# Sus scrofa Purkinje cell protein 4 like 1 (PCP4L1) [ENSSSCP00000050242.1]

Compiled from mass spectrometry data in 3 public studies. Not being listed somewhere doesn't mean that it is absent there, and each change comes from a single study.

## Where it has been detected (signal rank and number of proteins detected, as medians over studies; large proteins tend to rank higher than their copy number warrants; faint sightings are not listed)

* caudate nucleus | rank 2800 of 5100 (1 study)
* longissimus dorsi muscle | rank 3200 of 5100 (1 study)
* pancreatic ductal organoids | rank 5600 of 8300 (1 study)

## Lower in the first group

* 6 months vs 0 months old, large-body Lijiang pigs, in longissimus dorsi muscle of large-body Lijiang pigs: quantified only in large 0 mo (n=3)